== Serum metabolites of group-housed, saline-injected adult male Wistar rats ==

Serum was taken from adult male Wistar rats kept in groups as the unstressed controls of a chronic social isolation model of depression. The rats received daily saline injections during the last three weeks. Blood was collected by cardiac puncture under ketamine/xylazine anaesthesia and allowed to clot. Polar metabolites were then profiled by untargeted HILIC liquid chromatography with high-resolution Orbitrap mass spectrometry.

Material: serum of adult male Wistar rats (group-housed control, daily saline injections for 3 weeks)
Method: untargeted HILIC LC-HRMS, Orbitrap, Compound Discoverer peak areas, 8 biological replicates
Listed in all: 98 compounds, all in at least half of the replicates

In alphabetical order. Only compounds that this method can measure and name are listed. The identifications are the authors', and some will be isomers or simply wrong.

1-Methylhistidine
1-Methylxanthine
3-Hydroxy-3-methylglutaric acid
3-Methylhistamine
3-Methylhistidine
4-Hydroxyphenyllactic acid
5'-Methylthioadenosine
7-Methylguanine
Adenosine
Ala-Pro
Allantoin
Aminoisobutyric acid or Dimethylglycine
Anserine
Arginine
Ascorbic acid 2-sulfate
Asparagine
Aspartic acid
Betaine
Butyrylcarnitine
CAR 10:0
CAR 12:0
CAR 16:0
CAR 2:0
CAR 3:0
CAR 6:0
Carnitine
Carnosine
Choline
Citrulline
Creatinine
Cystathionine
Cystine
Cytidine
Cytosine
Deoxycarnitine
Dimethylarginine
Ferulic acid
Glutamic acid
Glutamine
Glutamyl-glutamine
Glutamyl-Leucine
Glycerophosphocholine
Glycine
Guanidoacetic acid
Histamine
Histidine
Homocitrulline
Hydroxyhippuric acid
Hydroxypalmitic acid
Indoxyl sulfate
Kynurenic acid
Lactic acid
Leucine
Lysine
Methionine
Methionine sulfoxide
Methylcytidine
myo-Inositol
N-Acetylaspartic acid
N-Acetylcytidine
N-Acetylglutamic acid
N-Acetylglycine
N-Acetylserine
N-Methylhistamine
N1-Acetylspermidine
N6-Acetyllysine
N8-Acetylspermidine
Ornithine
Orotic acid
Pantothenic acid
Phenylalanine
Proline
Prolylleucine
Protoporphyrin
Pseudouridine
Putrescine
Pyridoxamine
Pyridoxic acid
Pyruvic acid
Riboflavin
Serine
SM 34:1;O2
SM 36:1;O2
Sphingosine
Stachydrine
Succinic acid
Taurochenodeoxycholic acid or Taurodeoxycholic acid
Trigonelline
Trimethyllysine
Uracil
Urea
Ureidopropionic acid
Uric acid
Uridine
Urocanic acid
Valine
Vanillic acid
Xanthosine

The panel is mostly small polar compounds: amino acids and their derivatives, acylcarnitines, nucleosides, polyamines and osmolytes such as betaine and myo-inositol. Stachydrine, trigonelline, ferulic acid and vanillic acid most likely come from the plant-based chow.